== Rpt3 (26S proteasome regulatory complex subunit p48A) in Drosophila melanogaster ==

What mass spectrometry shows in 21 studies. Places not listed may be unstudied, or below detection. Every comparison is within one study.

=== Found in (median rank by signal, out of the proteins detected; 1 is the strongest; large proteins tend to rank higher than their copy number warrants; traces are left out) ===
S2R+ cells; rank 240 of 4200 (1 study)
prepupa; rank 450 of 6900 (1 study)
embryo; rank 240 of 1600 (1 study)
testis; rank 540 of 5700 (1 study)
larva; rank 560 of 5100 (2 studies)
S2 cells; rank 340 of 1400 (1 study)
S2 cells (Drosophila melanogaster with Cricket paralysis virus); rank 360 of 1400 (1 study)
trachea; rank 300 of 700 (1 study)
flight muscle; rank 550 of 2200 (1 study)
head; rank 920 of 5300 (3 studies, 590 to 1100)
male accessory gland; rank 500 of 1500 (1 study)
female reproductive tract; rank 660 of 1700 (1 study)
midgut; rank 640 of 1400 (3 studies, 500 to 990)
whole body; rank 1100 of 3100 (3 studies, 360 to 1100)

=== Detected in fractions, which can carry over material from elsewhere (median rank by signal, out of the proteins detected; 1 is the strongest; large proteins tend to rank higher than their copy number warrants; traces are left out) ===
L2-4 cells, cytoplasm; rank 330 of 3300 (1 study)
brain, mitochondria; rank 330 of 2000 (1 study)
L2-4 cells, membranes; rank 490 of 3900 (1 study)
L2-4 cells, soluble nuclear extract; rank 830 of 3800 (1 study)
L2-4 cells, chromatin; rank 1000 of 3400 (1 study)

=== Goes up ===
P. entomophila infection (6 h) vs uninfected — dissected guts of adult male Drosophila melanogaster — 1.6× (n=5)
P. entomophila infection (16 h) vs uninfected — dissected guts of adult male Drosophila melanogaster — 1.7× (n=5)
P. entomophila infection (16 h) vs uninfected — dissected guts of adult female Drosophila melanogaster — 1.7× (n=5)
salm knockdown vs wild type — indirect flight muscles of adult Drosophila melanogaster — 2× (n=2)

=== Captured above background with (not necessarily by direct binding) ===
dSTING-MiniTurbo pull-down vs EGFP control — streptavidin pull-downs of biotinylated proteins from Drosophila S2 cells — 2.7× (n=6)

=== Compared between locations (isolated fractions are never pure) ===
jump muscle vs flight muscle — Drosophila melanogaster — 1.4× higher (n=2)